== BZW1 – Basic leucine zipper and W2 domains 1, Sus scrofa ==

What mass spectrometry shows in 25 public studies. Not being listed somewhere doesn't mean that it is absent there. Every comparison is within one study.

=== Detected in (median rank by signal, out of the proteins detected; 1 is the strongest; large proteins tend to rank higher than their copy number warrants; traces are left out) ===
• pancreatic ductal organoids — no. 600 of 8300 (1 study)
• anterior pituitary cells — no. 860 of 6400 (1 study)
• IPEC-J2 cells — no. 540 of 2000 (1 study)
• liver — no. 960 of 5600 (1 study)
• right ventricle — no. 930 of 5000 (1 study)
• left ventricle — no. 940 of 5000 (1 study)
• peripheral blood mononuclear cells — no. 740 of 2800 (1 study)
• right atrium — no. 1000 of 5200 (1 study)
• IPEC-J2 cells (Sus scrofa with Salmonella enterica) — no. 650 of 2100 (1 study)
• endometrium — no. 1000 of 5100 (1 study)
• left atrium — no. 1100 of 5200 (1 study)
• pancreas — no. 1300 of 6500 (2 studies, 1100 to 1400)
• airway leukocytes — no. 800 of 2400 (1 study)
• cecum — no. 1000 of 3500 (1 study)
• vocal fold — no. 690 of 1600 (1 study)
• kidney — no. 1100 of 3300 (1 study)
• lung lower lobe — no. 1300 of 3200 (1 study)
• lung upper lobe — no. 1300 of 2900 (1 study)
• granulosa cells — no. 1500 of 3700 (2 studies, 1300 to 1600)
• cerebral cortex — no. 1600 of 4600 (1 study)
• fermented sausage (Sus scrofa with Lactococcus lactis) — no. 1100 of 1900 (1 study)
• caudate nucleus — no. 1800 of 5100 (1 study)
• lung — no. 1600 of 4200 (2 studies, 1300 to 2000)
• pituitary gland — no. 2100 of 6400 (1 study)
• lung — no. 1800 of 4600 (1 study)
• longissimus dorsi muscle — no. 1900 of 5100 (1 study)
• skeletal muscle — no. 1500 of 3000 (1 study)
• duodenum — no. 1700 of 3500 (1 study)
• stomach pylorus — no. 1800 of 3000 (1 study)
• ileum — no. 1900 of 3300 (1 study)
• heart left ventricle — no. 2200 of 3500 (1 study)
• distal colon — no. 2100 of 3200 (1 study)
• proximal colon — no. 2300 of 3500 (1 study)

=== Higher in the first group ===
• PEDV infection vs uninfected control [jejunum of 7-day-old piglets]: 1.8x (n=7)